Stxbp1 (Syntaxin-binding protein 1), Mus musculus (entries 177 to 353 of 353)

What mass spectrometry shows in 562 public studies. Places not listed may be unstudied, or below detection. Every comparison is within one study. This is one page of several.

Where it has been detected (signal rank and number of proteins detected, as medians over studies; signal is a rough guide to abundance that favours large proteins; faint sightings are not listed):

KPK cells: rank 2300 of 3700 (1 study)
skeletal muscle: rank 3000 of 6200 (2 studies, 2300 to 3800)
small cell lung cancer cells: rank 3000 of 5700 (1 study)
BV-2 cells: rank 3100 of 6200 (3 studies, 2100 to 3100)
gonadal white adipocytes: rank 3500 of 7600 (1 study)
AML12 cells: rank 3000 of 5800 (2 studies, 2800 to 3200)
cultured microglia: rank 3400 of 7000 (1 study)
small intestine: rank 3100 of 6000 (2 studies, 2800 to 3400)
proximal colon: rank 3100 of 5900 (1 study)
late 1-cell embryo: rank 2900 of 5200 (2 studies, 2900 to 3000)
MutuDC cells: rank 3300 of 6400 (1 study)
retinal progenitor cells: rank 2800 of 4700 (1 study)
somites: rank 3600 of 7500 (1 study)
Ba/F3 cells: rank 3100 of 5700 (1 study)
kidney: rank 3300 of 6300 (10 studies, middle half 2700 to 3700)
distal colon: rank 3200 of 6000 (1 study)
gastruloids: rank 3100 of 5500 (1 study)
MII oocytes: rank 3000 of 5200 (2 studies, 2800 to 3300)
kidney tubules: rank 3300 of 6100 (2 studies, 3000 to 3600)
thymus: rank 3800 of 7900 (2 studies, 3500 to 4200)
adipose tissue: rank 3500 of 6500 (1 study)
ovary: rank 3600 of 6900 (2 studies, 3100 to 4100)
pancreas: rank 3700 of 7400 (2 studies, 3400 to 4100)
gonadal adipose tissue: rank 3500 of 6400 (1 study)
soleus muscle: rank 3100 of 4800 (3 studies, 1500 to 3100)
colon epithelial cells: rank 3700 of 6800 (3 studies, 2200 to 4600)
pancreatic cancer cells: rank 3800 of 7100 (1 study)
ileum: rank 3600 of 6100 (1 study)
peritoneal macrophages: rank 3900 of 6800 (1 study)
liver: rank 3700 of 6000 (23 studies, middle half 2500 to 4300)
Th2 cells: rank 4000 of 7200 (2 studies, 3200 to 4800)
cancer-associated fibroblasts: rank 3700 of 5500 (1 study)
embryonic stem cells: rank 4100 of 6400 (6 studies, 1300 to 5000)
head: rank 4000 of 5800 (1 study)
B cells: rank 4600 of 7500 (1 study)

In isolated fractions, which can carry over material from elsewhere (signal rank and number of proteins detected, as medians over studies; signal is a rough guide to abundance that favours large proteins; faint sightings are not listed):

hippocampus, FACS-sorted mossy fiber synaptosomes: rank 4 of 2400 (1 study)
striatum, crude synaptosomes: rank 3 of 830 (1 study)
brain, synaptosomes: rank 5 of 1800 (1 study)
hippocampus, synaptic membranes: rank 7 of 2900 (1 study)
cerebellum, synaptic membranes: rank 8 of 3000 (1 study)
cerebral cortex, synaptic membranes: rank 6 of 1100 (1 study)
cerebral cortex, synaptoneurosomes: rank 14 of 5500 (2 studies, 11 to 16)
brain, synaptoneurosomes: rank 12 of 4300 (1 study)
striatum, synaptic membranes: rank 10 of 2700 (2 studies, 7 to 14)
prefrontal cortex, synaptic membranes: rank 12 of 3100 (1 study)
brain, amyloid plaques: rank 6 of 610 (1 study)
brain, membranes: rank 16 of 3700 (4 studies, 5 to 33)
cerebral cortex, synaptosomes: rank 24 of 6400 (2 studies, 10 to 37)
hippocampus, synaptosomes: rank 20 of 3900 (6 studies, 10 to 53)
striatum, synaptosomes: rank 22 of 4300 (2 studies, 11 to 33)
retina, membranes: rank 18 of 2600 (2 studies, 14 to 21)
hippocampus, P2 membrane fraction: rank 19 of 2900 (1 study)
cortical neuron neurites, neurites: rank 25 of 4500 (1 study)
synaptosomes: rank 18 of 2300 (2 studies, 16 to 20)
striatum synaptosomes, synaptosomes: rank 19 of 2500 (1 study)
brain, mitochondria: rank 25 of 2400 (3 studies, 17 to 72)
cerebral cortex, synaptic fraction: rank 21 of 1700 (1 study)
cortical neuron soma, soma: rank 43 of 5800 (1 study)
inferior colliculus, synaptosome-enriched P2 fraction: rank 41 of 4700 (1 study)
forebrain, integral membranes: rank 29 of 1900 (1 study)
striatum, extracellular vesicles: rank 19 of 790 (1 study)
retina outer nuclear layer, outer nuclear layer: rank 38 of 3200 (1 study)
hippocampus, autophagic vesicles: rank 29 of 1800 (1 study)
spinal cord, insoluble fraction: rank 56 of 3800 (1 study)
brain and spinal cord, myelin: rank 64 of 4400 (1 study)
retina photoreceptor segments, photoreceptor segments: rank 55 of 3000 (1 study)
cerebral cortex, cytosol: rank 95 of 8200 (1 study)
brain, extracellular vesicles: rank 40 of 1300 (5 studies, 8 to 160)
cerebellar neurons, axons: rank 45 of 1100 (1 study)
hippocampus, cytosol: rank 120 of 7800 (1 study)
cortical neurons, axons: rank 51 of 1100 (1 study)
brain, myelin: rank 39 of 640 (5 studies, 20 to 91)
cortical neurons, membranes: rank 80 of 1900 (1 study)
striatum, synaptic mitochondria: rank 63 of 1000 (1 study)
hippocampus, soluble fraction: rank 85 of 1500 (1 study)
brain, nucleus: rank 140 of 1600 (2 studies, 9 to 280)
TKE2 cells, extracellular vesicles: rank 120 of 1200 (1 study)
dermal microvascular endothelial cells, extracellular vesicles: rank 260 of 3300 (1 study)
hippocampus, plaque penumbra 2: rank 110 of 440 (1 study)
frontal cortex, synaptosomes: rank 350 of 3000 (1 study)
MIN6 cells, culture medium: rank 220 of 1100 (1 study)
MH-S cells, extracellular vesicles: rank 510 of 4300 (1 study)
sciatic nerve, myelin: rank 250 of 1000 (1 study)
brain, pericentric heterochromatin: rank 600 of 2800 (1 study)
lung, extracellular vesicles: rank 610 of 2600 (1 study)
heart, membranes: rank 910 of 4900 (1 study)
GT1-7 cells, light organelle pellet: rank 820 of 3500 (1 study)
RAW264.7 cells, phagosomes: rank 790 of 2800 (1 study)
GT1-7 cells, mitochondria: rank 920 of 3400 (1 study)
T-cell blasts, exosomes: rank 1000 of 3500 (1 study)
C2C12 cells, cytoplasm: rank 1600 of 6900 (1 study)
lung, nuclear extract: rank 1900 of 7400 (1 study)

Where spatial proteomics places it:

plasma membrane (UniProt gives cytoplasm and cytosol): E14TG2a cells

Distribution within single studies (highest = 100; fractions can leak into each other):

glomerular endothelial cells 100, mesangial cells 60, podocytes 47
telencephalon 100, cerebellum 86, heart 32, lung 31, down to spleen 26
brain 100, liver 9, kidney 9
microglia 100, BV-2 cells 44, cultured microglia 32
brain 100, liver 9, kidney 8
brain 100, lung 3, large intestine 2, stomach 2, down to liver 1
dorsal spinal cord 100, sciatic nerve 28, dorsal root ganglion 15, paw skin 7
fractions of 4T1 cells: small extracellular vesicles 100, large extracellular vesicles 38, blebbisomes 35, 2800 g pellet 25, down to motile vesicles 25

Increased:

splenic CD23+ B cells from mice, purified and stimulated in vitro; TLR9 ligand added vs none, in wild-type B cells stimulated with anti-IgM and anti-CD40: 1.7x (n=4)
splenic CD23+ B cells from mice, purified and stimulated in vitro; TLR9 ligand added vs none, in Rock1 knockout B cells stimulated with anti-IgM and anti-CD40: 1.6x (n=4)
B cells purified from lymph nodes of adult C57BL/6 mice; anti-CD40 + IL-4 (40 h) vs naive: quantified only in CD40 + IL-4 (n=3)
B cells purified from lymph nodes of adult C57BL/6 mice; anti-IgM + anti-CD40 + IL-4 (40 h) vs naive: quantified only in IgM + CD40 + IL-4 (n=3)
B cells purified from lymph nodes of adult C57BL/6 mice; anti-IgM + IL-4 (40 h) vs naive: quantified only in IgM + IL-4 (n=3)
membrane fraction of bone marrow cells from INR leukemic mice co-cultured with bone marrow endothelial cells; Compound 27 Elovl1 inhibitor (7 days) vs vehicle: 2.3x (n=3)
sorted CD45-intermediate B220-intermediate IgM-negative pro- and pre-B cell precursors from bone marrow of mice; leukemia with heterozygous mutant IL7R vs control pro/pre-B cells: 10x (n=3)
brain of C57BL/6J mice; 4 weeks vs 1 week of age: 3.2x (n=9)
CD8+ T cells from wild-type mice; CD3/CD28 stimulation for 48 h vs not stimulated, Foxk1 knockout: 4.2x (n=4)
immortalized mouse embryonic fibroblasts; Lonp1 siRNA knockdown (48 h) vs non-targeting siRNA: 2.1x (n=3)
immortalized mouse embryonic fibroblasts; Clpp knockout plus Lonp1 knockdown vs control: 2.2x (n=3)
immortalized mouse embryonic fibroblasts; Lonp1 siRNA knockdown vs non-targeting siRNA, both in Clpp knockout cells: 1.6x (n=3)
immortalized adult-derived mouse microglial (IMG) cells; LPS (24 h) vs untreated, in wild type cells: 1.8x (n=3)
immortalized adult-derived mouse microglial (IMG) cells; LPS (24 h) vs untreated, in Kdm5b knockout cells: 1.5x (n=3)
immortalized bone-marrow-derived macrophages from mice; Pam3CSK4 (100 ng/mL, 6 h) vs untreated: 1.6x (n=3)
immortalized bone-marrow-derived macrophages from mice; Pam3CSK4 priming then transfected Kdo2-lipid A vs untreated: 1.6x (n=3)
Lin-negative leukemia stem cells sorted from spleens of leukemic mice; Slc6a6 (TauT) knockout vs wild type: 2.1x (n=5)
macrophages differentiated in culture from mouse Hoxb8 progenitors with M-CSF; LPS (100 ng/ml, 24 h) vs untrained: 2.1x (n=4)
macrophages differentiated in culture from mouse Hoxb8 progenitors with M-CSF; poly(I:C) (10 µg/ml, 24 h) vs untrained: 2.7x (n=4)
SILAC heavy-labelled mouse MIN6 insulinoma cells; lean-mouse adipocyte EVs (SEC) vs vehicle: 1.6x (n=4)
SILAC heavy-labelled mouse MIN6 insulinoma cells; obese-mouse adipocyte EVs (ultracentrifugation) vs vehicle: 1.6x (n=4)
neocortex lysate of CD-1 mice; E15.5 vs E14: 2.5x (n=3)
neocortex lysate of CD-1 mice; P0 vs E17: 1.7x (n=3)
polysome fraction from neocortex of CD-1 mice; E17 vs E15.5: 1.6x (n=3)
phagosomes isolated from RAW264.7 mouse macrophages; IFN-γ activation vs resting: 2.1x (n=3)
back skin of mice; old vs young: 1.6x (n=4)

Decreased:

EpCAM+ colonic epithelial cells sorted from distal colon of C57BL/6 mice; wild-type C. rodentium-attached cells (6 dpi) vs uninfected: 3.8x (n=3)
EpCAM+ colonic epithelial cells sorted from distal colon of C57BL/6 mice; CRM12 C. rodentium-attached cells (6 dpi) vs uninfected: 3.2x (n=3)
in vitro activated cytotoxic T lymphocytes from mouse, maintained in IL-2; Usp30 knockout vs wild type, both restimulated with anti-CD3 for 4.5 h plus cycloheximide: 1.6x (n=4)
mouse embryonic stem cell-derived gastruloids; 48 h vs 0 h: 1.8x (n=3)
mouse embryonic stem cell-derived gastruloids; 72 h vs 0 h: 1.8x (n=3)
mouse embryonic stem cell-derived gastruloids; 96 h vs 0 h: 2x (n=3)
mouse embryonic stem cell-derived gastruloids; 120 h vs 0 h: 2.1x (n=3)
inguinal white adipose tissue of adult male C57BL/6J mice; high-fat diet-induced obesity vs chow-fed control: 1.6x (n=5)
intestinal epithelial cells isolated from the colon of mice; wild-type Citrobacter rodentium infection vs uninfected: 2.2x (n=2)
livers of adult female mice after 24 h fasting; hepatocyte Tsc1 knockout with RagA GTP vs wild type: 1.6x (n=4)
lung tissue of mice; bleomycin vs saline, in Vcan heterozygous mice: 1.6x (n=3)
oocyte-like cells (mini-oocytes) induced in culture from mouse embryonic stem cells vs fully grown oocytes collected from ovaries of mice; 4F mini-oocytes (day 21) vs in vivo fully grown oocytes: 1.9x (n=3)
mouse NIH-3T3 fibroblasts; valinomycin vs vehicle: 4.7x (n=3)
YFP-high sorted Purkinje neurons of mice; Mfn2 knockout vs control, at 8 weeks: 1.6x (n=3)
synaptic membrane fraction from striatum of mice; glutamatergic neuron-specific Fbxo7 knockout vs wild type: 1.6x (n=3)
murine T cells; hypoxia vs normoxia, wild type: 2.5x (n=4)

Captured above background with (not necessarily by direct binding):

pull-downs with anti-gephyrin or control binders from cortex and hippocampus lysates of adult C57BL/6J mice vs pull-downs with control IgG from cortex and hippocampus lysates of adult C57BL/6J mice; anti-gephyrin antibody 3B11 pull-down vs control IgG pull-down: 4.1x (n=3, technical repeats)
streptavidin pull-downs from plantar paw skin of adult mice fed biotin water; Advillin-Cre TurboID vs Cre-negative control, both given biotin water: quantified only in TurboID peripheral terminals (n=9)
Cplx4 peptide affinity purifications from detergent extracts of adult mouse retina; wild-type Cplx4 peptide pull-down vs SNARE-binding-deficient mutant Cplx4 peptide pull-down: 2.1x (n=6, technical repeats)
streptavidin pull-downs from striatum of adult mice with APEX2 expressed in dopaminergic neurons; APEX2 labeling vs APEX2-negative control: 6.1x (n=4)

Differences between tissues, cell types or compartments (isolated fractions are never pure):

extracellular vesicles from mouse 4T1 breast cancer cells; MoVes vs small EVs: 3.6x lower (n=3)
extracellular vesicles from mouse 4T1 breast cancer cells; MoVes vs large EVs: 1.8x lower (n=3)
Mus musculus brain; MDVs vs parental mitochondria, PINK1 wild-type: 7.6x lower (n=3)
Mus musculus brain; MDVs vs parental mitochondria, PINK1 knockout: 9.1x lower (n=3)
Mus musculus; brain capillary fraction vs whole brain lysate: 14x lower (n=4)
Mus musculus; isolated brain endothelial cells vs full brain tissue: 21x lower (n=4)
Mus musculus; GFP-positive interneurons vs GFP-negative cells, both from sham mice: 1.8x higher (n=6)
Mus musculus; GFP-positive interneurons vs GFP-negative cells, both sham: 2.2x higher (n=6)
Mus musculus; dorsal spinal cord vs dorsal root ganglia: 6.5x higher (n=6)
Mus musculus; hippocampus vs cerebral cortex: 1.5x lower (n=16)
Mus musculus; kidney vs brain: 12x lower (n=2)
Mus musculus nuclear extract; kidney vs liver, ZT10: 2x higher (n=3)
Mus musculus; liver vs brain: 11x lower (n=2)
Mus musculus; liver vs brain: 12x lower (n=2)
Mus musculus nuclear extract; lung vs liver, ZT7: 7.1x higher (n=3)
Mus musculus nuclear extract; lung vs liver, ZT10: 7x higher (n=3)
Mus musculus; mesangial cells vs endothelial cells: 1.6x lower (n=5)
Mus musculus; podocytes vs endothelial cells: 2.1x lower (n=5)
Mus musculus T-cell blasts; TIS vs parental cell lysate: quantified only in CD4 TIS (n=3)
Mus musculus T-cell blasts; exosomes vs parental cell lysate: quantified only in CD4 exosomes (n=3)
Mus musculus T-cell blasts; TIS vs parental cell lysate: quantified only in CD8 TIS (n=3)
Mus musculus T-cell blasts; exosomes vs parental cell lysate: quantified only in CD8 exosomes (n=3)
soleus muscle of mice, dissected into parts; tendon vs central muscle: 3x higher (n=4)
soleus muscle of mice, dissected into parts; tendon vs muscle-tendon junction: 3.1x higher (n=4)

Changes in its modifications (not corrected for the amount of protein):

S328 phosphorylation (O08599): cortex of 4-6 week-old mice; TrkC D240A;D242A knock-in vs wild type: 1.7x higher (n=4)
S328 phosphorylation (O08599): cultured hippocampal neurons from mouse embryos (DIV21); high KCl (56 mM, 5 min) vs low KCl (5.6 mM, 5 min): 2.8x higher (n=4)
S328 phosphorylation (O08599): hippocampus of adult male C57BL/6N mice; pilocarpine-induced status epilepticus vs mock treatment, both 4 h after, diazepam given to both: 1.3x lower (n=4)
S509+S516 phosphorylation (O08599): hippocampus of 4-week-old mice; TrkC D240A;D242A knock-in vs wild type: 1.4x higher (n=4)
Y499 phosphotyrosine (O08599): mouse NMuMG mammary epithelial cells stably expressing the indicated construct; Fgfr2 lacking exon 18 vs full-length Fgfr2: 3.6x higher (n=3)